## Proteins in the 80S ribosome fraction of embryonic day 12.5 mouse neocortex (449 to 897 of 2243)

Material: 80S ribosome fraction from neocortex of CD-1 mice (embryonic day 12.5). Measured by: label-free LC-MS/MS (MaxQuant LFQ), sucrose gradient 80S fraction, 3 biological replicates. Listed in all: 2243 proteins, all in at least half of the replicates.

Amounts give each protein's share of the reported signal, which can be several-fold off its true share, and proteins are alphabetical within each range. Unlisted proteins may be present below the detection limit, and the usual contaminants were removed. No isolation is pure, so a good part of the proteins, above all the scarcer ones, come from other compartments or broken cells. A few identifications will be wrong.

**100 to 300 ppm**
Symbol,Known location
Acaca,cytoplasm and cytosol
Acat1,mitochondrion
Acin1,nucleus and nucleoplasm
Actl6a,nucleus
Actr1b,cytoplasm and cytoskeleton
Actr3,cytoplasm and cytoskeleton
Adrm1,cytoplasm and nucleus
Afg3l2,mitochondrion
Ago1,cytoplasm and p-body
Ahcy,cytoplasm and melanosome
Alad,cytoplasm and cytosol
Alcam,cell membrane and cell projection
Aldoa,cytoplasm and myofibril
Anapc2,
Anapc4,nucleus
Anapc7,cytoplasm and cytoskeleton
Ap2a1,cell membrane and membrane
Ap2b1,cell membrane and membrane
Arhgef7,cell junction and focal adhesion
Arid1a,nucleus
Armcx4,
Arpc2,cytoplasm and cytoskeleton
Atad1,mitochondrion and peroxisome
Atm,nucleus and cytoplasmic vesicle
Atp13a1,endoplasmic reticulum
Atp1b3,apical cell membrane and basolateral cell membrane
Atp2b1,cell membrane and basolateral cell membrane
Atp5f1e,mitochondrion
Atp5if1,mitochondrion
Atp5me,mitochondrion
Atp6v0a1,cytoplasmic vesicle and clathrin-coated vesicle membrane
Atp6v1b2,apical cell membrane and melanosome
Bag2,
Bag6,cytoplasm and cytosol
Basp1,cell membrane and cell projection
Blmh,cytoplasm and cytoplasmic granule
Brix1,nucleus and nucleolus
Bsg,cell membrane and photoreceptor inner segment
Btf3,cytoplasm and nucleus
Bysl,cytoplasm and nucleus
C1qbp,mitochondrion and nucleus
Camk2b,cytoplasm and cytoskeleton
Cand2,nucleus
Caprin1,cytoplasm and cytoplasmic ribonucleoprotein granule
Capzb,
Ccdc47,endoplasmic reticulum and rough endoplasmic reticulum membrane
Cct6b,cytoplasm
Cdc16,
Cdc27,nucleus and cytoplasm
Cdc5l,nucleus and cytoplasm
Celsr2,cell membrane
Cfl1,nucleus and cytoplasm
Chchd3,mitochondrion and cytoplasm
Chd4,nucleus and cytoplasm
Chd8,nucleus
Ckap5,cytoplasm and cytoskeleton
Ckb,cytoplasm and cytosol
Clasp1,
Clint1,cytoplasm and perinuclear region
Cope,cytoplasm and Golgi
Cops2,cytoplasm and nucleus
Cops4,cytoplasm and nucleus
Coro2b,cytoplasm and cytoskeleton
Cox6b1,mitochondrion
Crmp1,
Csnk2a2,nucleus and cytoplasm
Ctc1,nucleus and chromosome
Ctnna2,cell membrane and cytoplasm
Cul1,
Cul7,cytoplasm and cytoskeleton
Cyb5r3,endoplasmic reticulum and mitochondrion
Cyc1,mitochondrion
Cyfip2,cytoplasm and nucleus
Dbt,mitochondrion
Dcakd,
Dctn4,cytoplasm and cytoskeleton
Ddr1,cell membrane
Ddrgk1,endoplasmic reticulum
Ddx23,
Ddx5,nucleus and nucleolus
Dgcr8,nucleus and nucleolus
Dhrs1,endoplasmic reticulum
Dimt1,nucleus and nucleoplasm
Dnaja1,membrane and cytoplasm
Dnaja2,membrane
Dnajc13,
Dpy30,nucleus and Golgi
Dpysl3,cytoplasm and cell projection
Dpysl5,cytoplasm
Dync2h1,cytoplasm and cytoskeleton
Dynll1,cytoplasm and cytoskeleton
Dynlt1,Golgi and cytoplasm
Efnb1,cell membrane and membrane raft
Eif1,cytoplasm
Eif1ax,cytoplasm
Eif1b,
Eif4g1,
Elp3,cytoplasm and nucleus
Emc2,endoplasmic reticulum
Emc7,endoplasmic reticulum
Emc8,endoplasmic reticulum
Emd,nucleus
Epb41l3,cytoplasm and cytoskeleton
Epha4,cell membrane and cell projection
Ephb2,cell membrane and cell projection
Ergic1,endoplasmic reticulum and Golgi
Erh,nucleus
Faf2,cytoplasm and lipid droplet
FAM120A,cytoplasm and cell membrane
Farsa,cytoplasm
Farsb,cytoplasm
Fat4,membrane
Fbl,nucleus and nucleolus
Flot2,cell membrane and membrane
Fryl,
G3bp1,cytoplasm and cytosol
Gadd45gip1,mitochondrion and nucleus
Gale,
Galnt2,Golgi and secreted
Gapdh,cytoplasm and cytosol
Gart,
Gid8,cytoplasm and nucleus
Git1,cytoplasm and presynapse
Glud1,mitochondrion and endoplasmic reticulum
Gm20425,
Gna11,cell membrane and cytoplasm
Gnai3,cytoplasm and cell membrane
Gnaq,cell membrane and Golgi
Golph3,Golgi and mitochondrion
Gpc4,cell membrane and secreted
Gtf2i,cytoplasm and nucleus
Gtf3c1,nucleus
Gys1,
H1-1,nucleus and chromosome
H1-2,nucleus and chromosome
H1f10,
H2ax,nucleus and chromosome
H3c2,nucleus and chromosome
H4c1,nucleus and chromosome
Hba,
Hbb-b1,
Hbb-bh1,
Hbz,
Hdac2,nucleus and cytoplasm
Hnrnpa0,nucleus
Hnrnpab,nucleus and cytoplasm
Hnrnpd,nucleus and cytoplasm
Hnrnpk,
Hnrnpul1,nucleus
Hsd17b12,endoplasmic reticulum
Hsp90b1,endoplasmic reticulum and sarcoplasmic reticulum lumen
Ints1,nucleus
Ints7,nucleus and chromosome
Ipo11,cytoplasm and nucleus
Ipo7,cytoplasm and nucleus
Itga6,cell membrane
Itgb1,cell membrane and cell projection
Itih2,secreted
Itpr1,endoplasmic reticulum and cytoplasmic vesicle
Kcmf1,cytoplasm and late endosome
Kdm1a,nucleus and chromosome
Kidins220,
Lap3,cytoplasm
Lbr,nucleus and cytoplasm
Lman2,Golgi
Lonp1,mitochondrion
Lsg1,cytoplasm and endoplasmic reticulum
Magoh,nucleus and cytoplasm
Map7d1,cytoplasm and cytoskeleton
Marcks,cell membrane and cytoplasm
Mccc1,mitochondrion
Mccc2,mitochondrion
Med14,nucleus
Mlec,endoplasmic reticulum
Mrpl13,mitochondrion
Mrpl14,mitochondrion
Mrpl16,mitochondrion
Mrpl17,mitochondrion
Mrpl2,mitochondrion
Mrpl20,mitochondrion
Mrpl21,mitochondrion
Mrpl22,mitochondrion
Mrpl23,mitochondrion
Mrpl24,mitochondrion
Mrpl27,mitochondrion
Mrpl3,mitochondrion
Mrpl38,mitochondrion
Mrpl4,mitochondrion
Mrpl40,mitochondrion
Mrpl41,mitochondrion
Mrpl43,mitochondrion
Mrpl46,mitochondrion
Mrpl47,mitochondrion
Mrpl49,mitochondrion
Mrpl50,mitochondrion
Mrpl53,mitochondrion
Mrpl58,mitochondrion
Mrps10,mitochondrion
Mrps15,mitochondrion
Mrps16,mitochondrion
Mrps18a,mitochondrion
Mrps2,mitochondrion
Mrps25,mitochondrion
Mrps26,mitochondrion
Mrps28,mitochondrion
Mrps34,mitochondrion
Mrps35,mitochondrion
Mrps5,mitochondrion
Mrps6,mitochondrion
Mrps7,mitochondrion
Msi1,cytoplasm and nucleus
Mta1,
Mta2,nucleus
Mtch2,mitochondrion
Mtcl2,secreted and cytoplasm
Mtdh,endoplasmic reticulum and nucleus
Mtor,lysosome and endoplasmic reticulum
Mtrex,nucleus and nucleoplasm
Mtx2,mitochondrion
Mvp,cytoplasm and nucleus
Myef2,nucleus
Myl12b,
Myo18a,Golgi and cytoplasm
Myo1b,
Nap1l1,nucleus and cytoplasm
Nat10,nucleus and nucleolus
Nbas,
Ncan,secreted
Ncapg,
Ncaph,nucleus and cytoplasm
Ncbp1,nucleus and cytoplasm
Ndufa12,mitochondrion
Ndufa13,mitochondrion and nucleus
Ndufa4,mitochondrion
Ndufa5,mitochondrion
Ndufa6,mitochondrion
Ndufa8,mitochondrion
Ndufab1,mitochondrion
Ndufb10,mitochondrion
Ndufb3,mitochondrion
Ndufb4,mitochondrion
Ndufb5,mitochondrion
Ndufb7,mitochondrion
Ndufs2,mitochondrion
Ndufs4,mitochondrion
Ndufs5,mitochondrion
Ndufs6,mitochondrion
Ndufs8,mitochondrion
Nedd1,cytoplasm and cytoskeleton
Neo1,cell membrane
Neurl4,cytoplasm and cytoskeleton
Nme2,cytoplasm and cell projection
Nnt,mitochondrion
Nomo1,endoplasmic reticulum
Nop56,nucleus and nucleolus
Numa1,nucleus and nucleoplasm
Osbpl8,endoplasmic reticulum and nucleus
Pabpn1,cytoplasm and nucleus
Pcca,mitochondrion
Pccb,mitochondrion
Pdgfrb,cell membrane and cytoplasmic vesicle
Pelp1,nucleus and nucleolus
Pgrmc1,microsome membrane and endoplasmic reticulum
Pigs,endoplasmic reticulum
Pigu,endoplasmic reticulum
Plxna4,cell membrane
Polr2a,nucleus and cytoplasm
Polr2b,nucleus
Por,endoplasmic reticulum
Ppp1ca,cytoplasm and nucleus
Ppp2ca,cytoplasm and nucleus
Prdx1,cytoplasm
Prdx4,cytoplasm and endoplasmic reticulum
Prkacb,cytoplasm and cell membrane
Prkar1a,cell membrane
Prkdc,nucleus and nucleolus
Prps2,
Prrc2a,cytoplasm and nucleus
Prrc2b,
Prrc2c,cytoplasm and stress granule
Psmd5,
Psme2,
Psme4,cytoplasm and cytosol
Ptrh2,mitochondrion
Pum3,nucleus and nucleolus
Pygb,
Rab10,cytoplasmic vesicle membrane and Golgi
Rab11b,recycling endosome membrane and cytoplasmic vesicle
Rab14,recycling endosome and early endosome membrane
Rab18,endoplasmic reticulum and Golgi
Rab2a,endoplasmic reticulum and melanosome
Rab6a,Golgi and cytoplasmic vesicle
Rala,cell membrane and cleavage furrow
Raly,nucleus
Ranbp9,cytoplasm and cell membrane
Rbm28,nucleus and nucleolus
Rbm39,nucleus
Rbmxl1,nucleus
Rfc1,nucleus
Rfc2,nucleus
Rfc3,nucleus
Rfc4,nucleus
Rfc5,nucleus
Rhoa,cell membrane and cytoplasm
Rpp30,nucleus and nucleolus
Rrp12,nucleus and nucleolus
Rsl1d1,nucleus and nucleolus
Rtcb,nucleus and cytoplasm
RTRAF,nucleus and cytoplasm
Samm50,mitochondrion and cytoplasm
Sart3,nucleus and nucleoplasm
Sdha,mitochondrion
Sec11a,endoplasmic reticulum
Sec22b,endoplasmic reticulum and Golgi
Sec61a1,endoplasmic reticulum
Sec63,endoplasmic reticulum
Sf3b2,nucleus
Sfrp1,secreted
Sfxn1,mitochondrion
Shmt2,mitochondrion and cytoplasm
Skic2,nucleus and cytoplasm
Skic3,cytoplasm and nucleus
Skic8,nucleus and cytoplasm
Skp1,
Slc12a2,basolateral cell membrane
Slc25a12,mitochondrion
Smarcc1,nucleus and cytoplasm
Smarce1,nucleus
Smc1a,nucleus and chromosome
Smn1,nucleus and gem
Snrpa1,nucleus
Snrpb/Snrpn,cytoplasm and cytosol
Snrpd2,cytoplasm and cytosol
Snrpd3,cytoplasm and cytosol
Spcs2,endoplasmic reticulum
Srp68,cytoplasm and nucleus
Srp72,
Srpk1,cytoplasm and nucleus
Srsf1,cytoplasm and nucleus
Srsf3,nucleus and cytoplasm
Srsf6,nucleus
Stau1,
Stip1,cytoplasm and nucleus
Stk11ip,cytoplasm
Stmn2,cytoplasm and perinuclear region
Strap,cytoplasm and nucleus
Strbp,cytoplasm and cytoskeleton
Stt3a,endoplasmic reticulum
Stt3b,endoplasmic reticulum
Stxbp1,cytoplasm and cytosol
Surf4,endoplasmic reticulum and Golgi
Tars1,cytoplasm
Tars3,cytoplasm and nucleus
Tecr,endoplasmic reticulum
Tenm4,cell membrane and cell projection
Tfrc,cell membrane and melanosome
Thoc2,nucleus and cytoplasm
Tm9sf2,endosome membrane and Golgi
Tmed7,
Tmed9,endoplasmic reticulum and Golgi
Tmtc4,membrane and endoplasmic reticulum
Tmx2,endoplasmic reticulum and mitochondrion
Tnpo1,cytoplasm and nucleus
Tra2b,nucleus
Trmt1l,nucleus and nucleolus
Trrap,
Tsn,cytoplasm and nucleus
Tsr1,nucleus and nucleolus
Ttc3,nucleus and cytoplasm
Tuba1c,cytoplasm and cytoskeleton
Tubb4b,cytoplasm and cytoskeleton
Tubgcp3,cytoplasm and cytoskeleton
Uchl5,cytoplasm and nucleus
Ufl1,endoplasmic reticulum and cytoplasm
Uqcr10,mitochondrion
Uqcrh,mitochondrion
Usp24,
Usp7,nucleus and cytoplasm
Vapb,endoplasmic reticulum
Wdr18,nucleus and nucleolus
Wdr26,cytoplasm and nucleus
Xpo1,cytoplasm and nucleus
Xpo5,nucleus and cytoplasm
Ybx3,cytoplasm and nucleus
Ywhab,cytoplasm and melanosome
Ywhag,cytoplasm and cytosol
Ywhaz,cytoplasm and melanosome
Zcchc3,cytoplasm

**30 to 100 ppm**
Gene name,Known location
Afp,secreted
Agrn,synapse and cell membrane
Aldh2,mitochondrion
Aldoc,
Arvcf,cell junction and adherens junction
Atp6v1h,cytoplasmic vesicle and clathrin-coated vesicle membrane
Capza1,
Capza2,
Cat,peroxisome
Cdh2,cell membrane and sarcolemma
Cyp51a1,endoplasmic reticulum and microsome membrane
Dcc,membrane
Eif3j2,cytoplasm
Epb41l2,cytoplasm and cytoskeleton
Epha5,cell membrane and cell projection
Erlin1,endoplasmic reticulum
Fads2,endoplasmic reticulum
Farp1,cell membrane and synapse
Gnas,cell membrane
Golgb1,
Gpc2,cell membrane and secreted
Hnrnpf,nucleus and nucleoplasm
Hnrnpul2,nucleus
Hsph1,cytoplasm and nucleus
Igsf8,cell membrane
Kif5c,cytoplasm and cytoskeleton
Larp4b,cytoplasm and cytosol
Med24,
Mest,endoplasmic reticulum
Mrps11,mitochondrion
Mrps18b,mitochondrion
Mrps24,mitochondrion
Mtch1,mitochondrion
Ndufa2,mitochondrion
Ndufb9,mitochondrion
Pex14,peroxisome
Plpp3,cell membrane and basolateral cell membrane
Prpf6,nucleus and nucleoplasm
Ptprs,cell membrane and cell projection
Ranbp2,nucleus and nuclear pore complex
Rrm1,cytoplasm
Sarm1,cytoplasm and cell projection
Scfd1,cytoplasm and endoplasmic reticulum
Senp3,nucleus and nucleolus
Septin7,
Slc12a7,cell membrane
Slc1a3,cell membrane
Slc25a11,mitochondrion
Smarcb1,nucleus
Snrnp40,nucleus
Srp54,nucleus and cytoplasm
Srrm2,nucleus
Srsf5,nucleus
Ssr1,endoplasmic reticulum
Ssr4,endoplasmic reticulum
Ssrp1,nucleus and chromosome
Stx12,endosome membrane and Golgi
Tm9sf4,membrane and Golgi
Tomm70,mitochondrion
Txndc9,cytoplasm and nucleus
U2af2,nucleus